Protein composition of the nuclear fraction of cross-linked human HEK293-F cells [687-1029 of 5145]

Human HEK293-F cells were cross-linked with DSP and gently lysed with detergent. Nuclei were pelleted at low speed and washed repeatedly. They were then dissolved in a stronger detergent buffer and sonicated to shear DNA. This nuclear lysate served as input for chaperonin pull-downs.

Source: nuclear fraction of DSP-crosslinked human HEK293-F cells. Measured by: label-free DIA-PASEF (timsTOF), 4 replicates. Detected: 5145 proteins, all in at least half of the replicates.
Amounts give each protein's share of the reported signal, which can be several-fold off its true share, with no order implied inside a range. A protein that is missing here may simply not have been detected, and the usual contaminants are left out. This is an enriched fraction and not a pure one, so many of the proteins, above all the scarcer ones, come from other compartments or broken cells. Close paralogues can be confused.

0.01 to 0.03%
symbol,protein,annotated in
AASDHPPT,L-aminoadipate-semialdehyde dehydrogenase-phosphopantetheinyl transferase,cytoplasm and cytosol
ABT1,Activator of basal transcription 1,nucleus and nucleolus
ACAT2,"Acetyl-CoA acetyltransferase, cytosolic",cytoplasm and cytosol
ACLY,ATP-citrate synthase,cytoplasm and cytosol
ACTN2,Alpha-actinin-2,cytoplasm and myofibril
ACTR3,Actin-related protein 3,cytoplasm and cytoskeleton
ADD1,Alpha-adducin,cytoplasm and cytoskeleton
ADNP,Activity-dependent neuroprotector homeobox protein,nucleus and chromosome
AFDN,Afadin,
AFG2A,ATPase family gene 2 protein homolog A,cytoplasm and mitochondrion
AGK,"Acylglycerol kinase, mitochondrial",mitochondrion
AHCTF1,Protein ELYS,cytoplasm and nucleus
AKAP17A,A-kinase anchor protein 17A,nucleus
AKAP8L,A-kinase anchor protein 8-like,nucleus and pml body
ANP32B,Acidic leucine-rich nuclear phosphoprotein 32 family member B,nucleus and cytoplasm
ANXA2,Annexin A2,secreted and extracellular space
AP2B1,AP-2 complex subunit beta,cell membrane and membrane
AP2M1,AP-2 complex subunit mu,cell membrane and membrane
APOBEC3C,DNA dC->dU-editing enzyme APOBEC-3C,nucleus and cytoplasm
ARF5,ADP-ribosylation factor 5,Golgi and cytoplasm
ARID1A,AT-rich interactive domain-containing protein 1A,nucleus
ARID3B,AT-rich interactive domain-containing protein 3B,nucleus
ARPC2,Actin-related protein 2/3 complex subunit 2,cytoplasm and cytoskeleton
ARPC3,Actin-related protein 2/3 complex subunit 3,cytoplasm and cytoskeleton
ARPC5L,Actin-related protein 2/3 complex subunit 5-like protein,cytoplasm and cytoskeleton
ATF7IP,Activating transcription factor 7-interacting protein 1,nucleus
ATP2A2,Sarcoplasmic/endoplasmic reticulum calcium ATPase 2,endoplasmic reticulum and sarcoplasmic reticulum membrane
AURKB,Aurora kinase B,nucleus and chromosome
BACC1,BPTF-associated chromatin complex component 1,nucleus
BASP1,Brain acid soluble protein 1,cell membrane and cell projection
BCL7C,B-cell CLL/lymphoma 7 protein family member C,
BCOR,BCL-6 corepressor,nucleus
BOP1,Ribosome biogenesis protein BOP1,nucleus and nucleolus
BRD4,Bromodomain-containing protein 4,nucleus and chromosome
BSG,Basigin,melanosome and cell membrane
BTF3,Transcription factor BTF3,cytoplasm and nucleus
BUD31,Protein BUD31 homolog,nucleus
C11orf98,Uncharacterized protein C11orf98,
C19orf47,Uncharacterized protein C19orf47,
CAND1,Cullin-associated NEDD8-dissociated protein 1,cytoplasm and nucleus
CAPZA2,F-actin-capping protein subunit alpha-2,
CARNMT1,Carnosine N-methyltransferase,cytoplasm and cytosol
CBX8,Chromobox protein homolog 8,nucleus
CCDC86,Coiled-coil domain-containing protein 86,nucleus and chromosome
CCNA2,Cyclin-A2,nucleus and cytoplasm
CCNK,Cyclin-K,nucleus
CCT4,T-complex protein 1 subunit delta,cytoplasm and melanosome
CCT5,T-complex protein 1 subunit epsilon,cytoplasm and cytoskeleton
CCT6A,T-complex protein 1 subunit zeta,cytoplasm
CCT7,T-complex protein 1 subunit eta,cytoplasm
CDC40,Pre-mRNA-processing factor 17,nucleus
CDH2,Cadherin-2,cell membrane and sarcolemma
CDK1,Cyclin-dependent kinase 1,nucleus and cytoplasm
CFAP20,Cilia- and flagella-associated protein 20,nucleus and cytoplasm
CFL2,Cofilin-2,nucleus and cytoplasm
CHAF1A,Chromatin assembly factor 1 subunit A,nucleus
CHAF1B,Chromatin assembly factor 1 subunit B,nucleus and cytoplasm
CHD1,Chromodomain-helicase-DNA-binding protein 1,nucleus and cytoplasm
CIZ1,CDKN1A interacting zinc finger protein 1,
CLK2,dual-specificity kinase,
CLNS1A,Methylosome subunit pICln,cytoplasm and cytosol
CLTA,Clathrin light chain A,cytoplasmic vesicle membrane and membrane
CMAS,N-acylneuraminate cytidylyltransferase,nucleus
CNBP,CCHC-type zinc finger nucleic acid binding protein,nucleus and cytoplasm
CNN3,Calponin-3,
COPG1,Coatomer subunit gamma-1,cytoplasm and Golgi
COPS3,COP9 signalosome complex subunit 3,cytoplasm and nucleus
CSNK2A1,Casein kinase II subunit alpha,nucleus
CSNK2B,Casein kinase II subunit beta,nucleus
CSRP2,Cysteine and glycine-rich protein 2,nucleus
CTNNA1,Catenin alpha-1,cytoplasm and cytoskeleton
CTNNB1,Catenin beta-1,cytoplasm and nucleus
CTNND1,Catenin delta 1,
CTR9,RNA polymerase-associated protein CTR9 homolog,nucleus
CUL3,Cullin-3,nucleus and Golgi
CUL4B,Cullin-4B,cytoplasm and nucleus
CYC1,"Cytochrome c1, heme protein, mitochondrial",mitochondrion
DACH1,Dachshund homolog 1,nucleus
DARS1,"Aspartate--tRNA ligase, cytoplasmic",cytoplasm and cytosol
DDX27,Probable ATP-dependent RNA helicase DDX27,nucleus and nucleolus
DHX16,Pre-mRNA-splicing factor ATP-dependent RNA helicase DHX16,nucleus and nucleoplasm
DHX40,Probable ATP-dependent RNA helicase DHX40,
DNAJC9,DnaJ homolog subfamily C member 9,nucleus and cytoplasm
DNMT1,DNA (cytosine-5)-methyltransferase 1,nucleus
DNTTIP2,Deoxynucleotidyltransferase terminal-interacting protein 2,nucleus and nucleolus
DSG2,Desmoglein-2,cell membrane and cell junction
DSP,Desmoplakin,cell junction and desmosome
DSTN,Destrin,
DYNC1H1,Cytoplasmic dynein 1 heavy chain 1,cytoplasm and cytoskeleton
E5RI56,S-phase kinase-associated protein 1,
EBP,"3-beta-hydroxysteroid-Delta(8),Delta(7)-isomerase",endoplasmic reticulum and nucleus
EED,Polycomb protein EED,
EIF3A,Eukaryotic translation initiation factor 3 subunit A,cytoplasm
EIF3C/EIF3CL,Eukaryotic translation initiation factor 3 subunit C,cytoplasm
EIF5A,Eukaryotic translation initiation factor 5A-1,cytoplasm and nucleus
EP400,E1A-binding protein p400,nucleus
EPB41L2,Band 4.1-like protein 2,cytoplasm and cytoskeleton
EPPK1,Epiplakin,cytoplasm and cytoskeleton
EXOSC10,Exosome complex component 10,cytoplasm and nucleus
EXOSC6,Exosome complex component MTR3,cytoplasm and nucleus
EXOSC7,Exosome complex component RRP42,nucleus and nucleolus
EXOSC8,Exosome complex component RRP43,cytoplasm and nucleus
EZH2,Histone-lysine N-methyltransferase EZH2,nucleus
FASN,Fatty acid synthase,cytoplasm and melanosome
FEN1,Flap endonuclease 1,nucleus and nucleolus
FLOT1,Flotillin-1,cell membrane and endosome
FOXK1,Forkhead box protein K1,nucleus and cytoplasm
FOXK2,Forkhead box protein K2,nucleus and cytoplasm
FRG1,Protein FRG1,nucleus and cajal body
FXR1,RNA-binding protein FXR1,
FYTTD1,UAP56-interacting factor,nucleus and nucleoplasm
G3BP1,Ras GTPase-activating protein-binding protein 1,cytoplasm and cytosol
GLYR1,Cytokine-like nuclear factor N-PAC,nucleus and chromosome
GNAI1,Guanine nucleotide-binding protein G(i) subunit alpha-1,nucleus and cytoplasm
GNL2,Nucleolar GTP-binding protein 2,nucleus and nucleolus
GPATCH4,G patch domain-containing protein 4,
GPI,Glucose-6-phosphate isomerase,cytoplasm and secreted
GPKOW,G-patch domain and KOW motifs-containing protein,nucleus
GRB2,Growth factor receptor-bound protein 2,nucleus and cytoplasm
GSTP1,Glutathione S-transferase P,cytoplasm and mitochondrion
GTF3C5,General transcription factor 3C polypeptide 5,nucleus
HACD3,Very-long-chain (3R)-3-hydroxyacyl-CoA dehydratase 3,endoplasmic reticulum
HDAC1,Histone deacetylase 1,nucleus
HIRIP3,HIRA-interacting protein 3,nucleus
HMG20A,High mobility group protein 20A,nucleus
HMGA2,High mobility group protein HMGI-C,nucleus
HMGB3,High mobility group protein B3,nucleus and chromosome
HSD17B4,Peroxisomal multifunctional enzyme type 2,peroxisome
HSPA2,Heat shock-related 70 kDa protein 2,cytoplasm and cytoskeleton
HSPA4L,Heat shock 70 kDa protein 4L,cytoplasm and nucleus
HSPE1,"10 kDa heat shock protein, mitochondrial",mitochondrion
IARS1,"Isoleucine--tRNA ligase, cytoplasmic",cytoplasm and cytosol
IGF2BP2,Insulin-like growth factor 2 mRNA-binding protein 2,nucleus and cytoplasm
IMP3,U3 small nucleolar ribonucleoprotein protein IMP3,nucleus and nucleolus
IPO8,Importin-8,cytoplasm and nucleus
IRF2BP1,Interferon regulatory factor 2-binding protein 1,nucleus
IWS1,Protein IWS1 homolog,nucleus
JUP,Junction plakoglobin,cell junction and adherens junction
KAT7,Histone acetyltransferase,
KHDRBS3,"KH RNA binding domain containing, signal transduction associated 3",
KPNA4,Importin subunit alpha-3,cytoplasm and nucleus
KPNA6,Importin subunit alpha-7,
KRR1,KRR1 small subunit processome component homolog,nucleus and nucleolus
LARP7,La-related protein 7,nucleus and nucleoplasm
LASP1,LIM and SH3 domain protein 1,cytoplasm and cell cortex
LEO1,RNA polymerase-associated protein LEO1,nucleus
LIN7C,Protein lin-7 homolog C,cell membrane and basolateral cell membrane
LRPPRC,"Leucine-rich PPR motif-containing protein, mitochondrial",mitochondrion and nucleus
LRRC59,Leucine-rich repeat-containing protein 59,microsome membrane and endoplasmic reticulum
LRWD1,Leucine-rich repeat and WD repeat-containing protein 1,nucleus and chromosome
LSM4,U6 snRNA-associated Sm-like protein LSm4,nucleus
LUC7L,Putative RNA-binding protein Luc7-like 1,
LYN,Tyrosine-protein kinase Lyn,cell membrane and nucleus
MAD2L1,Mitotic spindle assembly checkpoint protein MAD2A,nucleus and chromosome
MAPRE1,Microtubule-associated protein RP/EB family member 1,cytoplasm and cytoskeleton
MDH2,"Malate dehydrogenase, mitochondrial",mitochondrion
MECP2,Methyl-CpG-binding protein 2,nucleus
MED1,Mediator of RNA polymerase II transcription subunit 1,nucleus
MED16,Mediator of RNA polymerase II transcription subunit 16,nucleus
MED20,Mediator of RNA polymerase II transcription subunit 20,nucleus
MED23,Mediator of RNA polymerase II transcription subunit 23,nucleus
MED4,Mediator of RNA polymerase II transcription subunit 4,nucleus
MGST3,"Glutathione S-transferase 3, mitochondrial",mitochondrion
MKI67,Proliferation marker protein Ki-67,chromosome and nucleus
MORC3,MORC family CW-type zinc finger protein 3,nucleus and nucleoplasm
MPHOSPH8,M-phase phosphoprotein 8,nucleus and chromosome
MPRIP,Myosin phosphatase Rho-interacting protein,
MTCH1,Mitochondrial carrier homolog 1,mitochondrion
MYO1B,Unconventional myosin-Ib,
NBN,Nibrin,nucleus and chromosome
NCBP3,Nuclear cap-binding protein subunit 3,nucleus and cytoplasm
NDUFA10,"NADH dehydrogenase [ubiquinone] 1 alpha subcomplex subunit 10, mitochondrial",mitochondrion
NDUFA11,NADH dehydrogenase [ubiquinone] 1 alpha subcomplex subunit 11,mitochondrion
NDUFA8,NADH dehydrogenase [ubiquinone] 1 alpha subcomplex subunit 8,mitochondrion
NDUFB10,NADH dehydrogenase [ubiquinone] 1 beta subcomplex subunit 10,mitochondrion
NDUFS1,"NADH-ubiquinone oxidoreductase 75 kDa subunit, mitochondrial",mitochondrion
NDUFS3,"NADH dehydrogenase [ubiquinone] iron-sulfur protein 3, mitochondrial",mitochondrion
NDUFV1,"NADH dehydrogenase [ubiquinone] flavoprotein 1, mitochondrial",mitochondrion
NDUFV2,"NADH dehydrogenase [ubiquinone] flavoprotein 2, mitochondrial",mitochondrion
NEFL,Neurofilament light polypeptide,cell projection and axon
NELFB,Negative elongation factor B,
NGDN,Neuroguidin,nucleus and nucleolus
NIFK,MKI67 FHA domain-interacting nucleolar phosphoprotein,nucleus and nucleolus
NIPBL,Nipped-B-like protein,nucleus and chromosome
NKAP,NF-kappa-B-activating protein,nucleus
NKRF,NF-kappa-B-repressing factor,
NOC2L,Nucleolar complex protein 2 homolog,nucleus and nucleoplasm
NOC4L,Nucleolar complex protein 4 homolog,nucleus and nucleolus
NOL9,Polynucleotide 5'-hydroxyl-kinase NOL9,nucleus and nucleolus
NOP16,Nucleolar protein 16,nucleus and nucleolus
NOSIP,Nitric oxide synthase-interacting protein,cytoplasm and nucleus
NOVA2,RNA-binding protein Nova-2,nucleus
NSA2,Ribosome biogenesis protein NSA2 homolog,nucleus and nucleolus
NSUN2,RNA cytosine C(5)-methyltransferase NSUN2,nucleus and nucleolus
NUDC,Nuclear migration protein nudC,cytoplasm and cytoskeleton
NUP160,Nucleoporin 160,
NUP37,Nucleoporin Nup37,chromosome and centromere
NUP50,Nuclear pore complex protein Nup50,nucleus and nuclear pore complex
NUP58,Nucleoporin p58/p45,nucleus and nuclear pore complex
NUP62,Nuclear pore glycoprotein p62,nucleus and nuclear pore complex
NUP88,Nuclear pore complex protein Nup88,nucleus and nuclear pore complex
NXF1,Nuclear RNA export factor 1,nucleus and nucleoplasm
OGT,UDP-N-acetylglucosamine--peptide N-acetylglucosaminyltransferase 110 kDa subunit,nucleus and cytoplasm
PAF1,RNA polymerase II-associated factor 1 homolog,nucleus
PAICS,Bifunctional phosphoribosylaminoimidazole carboxylase/phosphoribosylaminoimidazole succinocarboxamide synthetase,
PAK4,Serine/threonine-protein kinase PAK 4,cytoplasm
PBRM1,Protein polybromo-1,nucleus
PDCD4,Programmed cell death protein 4,nucleus and cytoplasm
PDIA6,Protein disulfide-isomerase A6,endoplasmic reticulum and cell membrane
PDLIM1,PDZ and LIM domain protein 1,cytoplasm and cytoskeleton
PDS5B,Sister chromatid cohesion protein PDS5 homolog B,nucleus
PEBP1,Phosphatidylethanolamine-binding protein 1,cytoplasm
PHF6,PHD finger protein 6,nucleus and nucleolus
PHIP,PH-interacting protein,nucleus
PIAS2,E3 SUMO-protein ligase PIAS2,nucleus and pml body
PIN1,Peptidyl-prolyl cis-trans isomerase NIMA-interacting 1,nucleus and cytoplasm
PNKP,Bifunctional polynucleotide phosphatase/kinase,nucleus and chromosome
POLD2,DNA polymerase delta subunit 2,nucleus
POLE,DNA polymerase epsilon catalytic subunit A,nucleus
POLR1C,DNA-directed RNA polymerases I and III subunit RPAC1,nucleus and nucleolus
POLR2C,DNA-directed RNA polymerase II subunit RPB3,nucleus
POLR2H,"DNA-directed RNA polymerases I, II, and III subunit RPABC3",nucleus and nucleolus
PPAN,Suppressor of SWI4 1 homolog,nucleus and nucleolus
PPHLN1,Periphilin-1,nucleus and cytoplasm
PPIB,Peptidyl-prolyl cis-trans isomerase B,virion and endoplasmic reticulum
PPIH,Peptidyl-prolyl cis-trans isomerase H,nucleus and cytoplasm
PPP1R10,Serine/threonine-protein phosphatase 1 regulatory subunit 10,nucleus and chromosome
PPP1R8,Nuclear inhibitor of protein phosphatase 1,nucleus and cytoplasm
PPP2CA,Serine/threonine-protein phosphatase 2A catalytic subunit alpha isoform,cytoplasm and nucleus
PPP2R1A,Serine/threonine-protein phosphatase 2A 65 kDa regulatory subunit A alpha isoform,cytoplasm and nucleus
PRCC,Proline-rich protein PRCC,nucleus
PRDX3,"Thioredoxin-dependent peroxide reductase, mitochondrial",mitochondrion and cytoplasm
PRP4K,Serine/threonine-protein kinase PRP4 homolog,nucleus and chromosome
PSMA1,Proteasome subunit alpha type-1,cytoplasm and nucleus
PSMA2,Proteasome subunit alpha type-2,cytoplasm and nucleus
PSMA5,Proteasome subunit alpha type-5,cytoplasm and nucleus
PSMB1,Proteasome subunit beta type-1,cytoplasm and nucleus
PSMB3,Proteasome subunit beta type-3,cytoplasm and nucleus
PSMB5,Proteasome subunit beta type-5,cytoplasm and nucleus
PSMC1,26S proteasome regulatory subunit 4,cytoplasm and nucleus
PSMC3,26S proteasome regulatory subunit 6A,cytoplasm and nucleus
PSMC4,26S proteasome regulatory subunit 6B,cytoplasm and nucleus
PSMC5,26S proteasome regulatory subunit 8,cytoplasm and nucleus
PSMC6,26S proteasome regulatory subunit 10B,cytoplasm and nucleus
PSMD1,26S proteasome non-ATPase regulatory subunit 1,
PSMD11,26S proteasome non-ATPase regulatory subunit 11,nucleus and cytoplasm
PSMD14,26S proteasome non-ATPase regulatory subunit 14,
PSMD2,26S proteasome non-ATPase regulatory subunit 2,
PSMD3,26S proteasome non-ATPase regulatory subunit 3,
PSMD4,26S proteasome non-ATPase regulatory subunit 4,
PSMD6,26S proteasome non-ATPase regulatory subunit 6,
PYCR1,"Pyrroline-5-carboxylate reductase 1, mitochondrial",mitochondrion
RAB14,Ras-related protein Rab-14,recycling endosome and early endosome membrane
RAB5C,Ras-related protein Rab-5C,cell membrane and early endosome membrane
RAC1,Ras-related C3 botulinum toxin substrate 1,cell membrane and melanosome
RAC3,Ras-related C3 botulinum toxin substrate 3,cytoplasm and endomembrane system
RAVER2,Ribonucleoprotein PTB-binding 2,nucleus and cytoplasm
RBM12B,RNA-binding protein 12B,
RBM34,RNA-binding protein 34,nucleus and nucleolus
RBM42,RNA-binding protein 42,nucleus and cytoplasm
RBM6,RNA-binding protein 6,nucleus
RBPJ,Recombining binding protein suppressor of hairless,nucleus and cytoplasm
RFC1,Replication factor C subunit 1,nucleus
RFC3,Replication factor C subunit 3,nucleus
RING1,E3 ubiquitin-protein ligase RING1,nucleus
RNF40,E3 ubiquitin-protein ligase BRE1B,nucleus
RPA3,Replication protein A 14 kDa subunit,nucleus
RPL10,Large ribosomal subunit protein uL16,cytoplasm
RPL36AL,Ribosomal protein eL42-like,cytoplasm
RPL39/RPL39P5,Large ribosomal subunit protein eL39,cytoplasm
RPP30,Ribonuclease P protein subunit p30,nucleus and nucleolus
RPS19BP1,Active regulator of SIRT1,nucleus and nucleolus
RRP1,Ribosomal RNA processing protein 1 homolog A,nucleus and nucleolus
RRP12,RRP12-like protein,nucleus and nucleolus
RSF1,Remodeling and spacing factor 1,nucleus
RTRAF,"RNA transcription, translation and transport factor protein",nucleus and cytoplasm
SATB1,DNA-binding protein SATB1,nucleus and pml body
SCAF1,"Splicing factor, arginine/serine-rich 19",nucleus
SCAF4,SR-related and CTD-associated factor 4,nucleus
SCRIB,Protein scribble homolog,cell membrane and cell junction
SEH1L,Nucleoporin SEH1,chromosome and centromere
SERBP1,SERPINE1 mRNA-binding protein 1,cytoplasm and nucleus
SLC25A13,"Electrogenic aspartate/glutamate antiporter SLC25A13, mitochondrial",mitochondrion
SLFN11,Schlafen family member 11,nucleus and chromosome
SLU7,Pre-mRNA-splicing factor SLU7,nucleus and cytoplasm
SMARCA1,SMARCA1 protein,
SMARCD1,SWI/SNF-related matrix-associated actin-dependent regulator of chromatin subfamily D member 1,nucleus
SMC2,Structural maintenance of chromosomes protein 2,nucleus and cytoplasm
SMC5,Structural maintenance of chromosomes protein 5,nucleus and chromosome
SMCHD1,Structural maintenance of chromosomes flexible hinge domain-containing protein 1,chromosome
SMNDC1,Survival of motor neuron-related-splicing factor 30,nucleus and cajal body
SND1,Staphylococcal nuclease domain-containing protein 1,cytoplasm and nucleus
SPEN,Msx2-interacting protein,nucleus
SRCAP,Helicase SRCAP,nucleus
SRP9,Signal recognition particle 9 kDa protein,cytoplasm
SRSF12,Serine/arginine-rich splicing factor 12,nucleus
SSR1,Translocon-associated protein subunit alpha,endoplasmic reticulum
SSR4,Translocon-associated protein subunit delta,endoplasmic reticulum
ST13,Hsc70-interacting protein,cytoplasm
STK26,Serine/threonine-protein kinase 26,cytoplasm and Golgi
STRAP,Serine-threonine kinase receptor-associated protein,cytoplasm and nucleus
SUN2,SUN domain-containing protein 2,nucleus and endosome membrane
SUV39H2,Histone-lysine N-methyltransferase SUV39H2,nucleus and chromosome
TALDO1,Transaldolase,nucleus and cytoplasm
TBL1XR1,F-box-like/WD repeat-containing protein TBL1XR1,nucleus
TCP1,T-complex protein 1 subunit alpha,cytoplasm and cytosol
TFG,Protein TFG,endoplasmic reticulum
TFIP11,Tuftelin-interacting protein 11,cytoplasm and nucleus
THOC1,THO complex subunit 1,nucleus and nucleoplasm
THOC5,THO complex subunit 5,nucleus and cytoplasm
THOC6,THO complex subunit 6,nucleus
TIA1,Cytotoxic granule associated RNA binding protein TIA1,nucleus and cytoplasm
TM9SF3,Transmembrane 9 superfamily member 3,membrane
TMA16,Translation machinery-associated protein 16,nucleus
TMOD3,Tropomodulin-3,cytoplasm and cytoskeleton
TOX4,TOX high mobility group box family member 4,nucleus and chromosome
TP53,Cellular tumor antigen p53,
TRIM25,E3 ubiquitin/ISG15 ligase TRIM25,cytoplasm and stress granule
TRIM27,Zinc finger protein RFP,nucleus and cytoplasm
TRIM33,E3 ubiquitin-protein ligase TRIM33,nucleus
TRIP12,,
TXNL4A,Thioredoxin-like protein 4A,nucleus
UBE2D3,Ubiquitin-conjugating enzyme E2 D3,cell membrane and endosome membrane
UBE2I,SUMO-conjugating enzyme UBC9,nucleus and cytoplasm
UBE2M,NEDD8-conjugating enzyme Ubc12,
UBQLN4,Ubiquilin-4,nucleus and cytoplasm
USP22,Ubiquitin carboxyl-terminal hydrolase 22,nucleus and cytoplasm
USP7,Ubiquitin carboxyl-terminal hydrolase 7,nucleus and cytoplasm
WDHD1,WD repeat and HMG-box DNA-binding protein 1,nucleus and nucleoplasm
WDR33,pre-mRNA 3' end processing protein WDR33,nucleus
WDR43,WD repeat-containing protein 43,nucleus and nucleolus
WDR70,WD repeat-containing protein 70,
WRNIP1,ATPase WRNIP1,nucleus and cytoplasm
XAB2,Pre-mRNA-splicing factor SYF1,nucleus
XRCC1,DNA repair protein XRCC1,nucleus and chromosome
YLPM1,YLP motif-containing protein 1,nucleus
YME1L1,ATP-dependent zinc metalloprotease YME1L1,mitochondrion
YTHDC1,YTH domain-containing family protein,
ZNF207,BUB3-interacting and GLEBS motif-containing protein ZNF207,nucleus and chromosome
ZNF281,Zinc finger protein 281,nucleus
ZNF346,Zinc finger protein 346,nucleus and nucleolus
ZNF384,Zinc finger protein 384,nucleus
ZNF512,Zinc finger protein 512,nucleus